# Regulator of G-protein signaling 20 (Rgs20), Mus musculus [Q9QZB1]

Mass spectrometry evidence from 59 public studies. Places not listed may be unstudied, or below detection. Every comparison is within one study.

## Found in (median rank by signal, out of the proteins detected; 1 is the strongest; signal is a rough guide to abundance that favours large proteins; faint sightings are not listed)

dentate gyrus | rank 1500 of 4700 (1 study)
striatum | rank 2300 of 6100 (6 studies, 1500 to 4200)
prefrontal cortex | rank 2400 of 6200 (3 studies, 2400 to 2700)
brain | rank 2900 of 6700 (17 studies, middle half 2400 to 4000)
cortex | rank 2900 of 5400 (2 studies, 2400 to 3400)
cerebral cortex | rank 3200 of 6500 (4 studies, 910 to 5300)
hippocampal neurons | rank 3600 of 7300 (2 studies, 2300 to 4800)
astrocytes | rank 3300 of 6200 (1 study)
hypothalamus | rank 3700 of 7100 (3 studies, 3100 to 4800)
hippocampus | rank 3300 of 5500 (13 studies, middle half 3100 to 3700)
forebrain | rank 4100 of 7600 (1 study)
cerebellum | rank 3800 of 6400 (2 studies, 3600 to 4100)
thalamus | rank 5200 of 8800 (1 study)
liver | rank 7000 of 11000 (1 study)
kidney | rank 7400 of 11000 (1 study)

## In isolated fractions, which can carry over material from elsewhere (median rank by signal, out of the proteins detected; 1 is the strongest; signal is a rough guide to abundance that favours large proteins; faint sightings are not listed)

striatum, synaptosomes | rank 1100 of 7800 (1 study)
hippocampus, synaptosomes | rank 1300 of 5000 (1 study)
cerebral cortex, synaptosomes | rank 1900 of 8100 (1 study)

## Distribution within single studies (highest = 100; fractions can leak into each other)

brain 100, liver 26, kidney 22

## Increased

brain of C57BL/6J mice | 4 weeks vs 1 week of age | 1.6× (n=9)

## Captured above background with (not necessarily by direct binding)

biotinylated proteins captured from hippocampal CA1 pyramidal neurons of mice | PSD95 intrabody-TurboID vs control TurboID, AppNL-G-F mice, 1 month | 2.7× (n=4)
biotinylated proteins captured from hippocampal CA1 pyramidal neurons of mice | PSD95 intrabody-TurboID vs control TurboID, AppNL-G-F mice, 6 months | 2.4× (n=4)
streptavidin pull-downs from somatosensory cortex of Sim1-Cre mice (layer 5 PT neurons) | PSD-targeted TurboID vs no TurboID | quantified only in Sim1 PSD (n=2)

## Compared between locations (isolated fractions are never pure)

Mus musculus | cerebellum vs frontal cortex | 3.6× lower (n=8)
Mus musculus | kidney vs brain | 4.7× lower (n=2)
Mus musculus | kidney vs brain | 4.6× lower (n=2)
Mus musculus | liver vs brain | 5.9× lower (n=2)
Mus musculus | liver vs brain | 3.9× lower (n=2)

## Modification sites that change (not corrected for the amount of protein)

S86 phosphorylation (Q9QZB1): hippocampus of adult male C57BL/6N mice | pilocarpine-induced status epilepticus vs mock treatment, both 4 h after, diazepam given to both | 1.7× higher (n=4)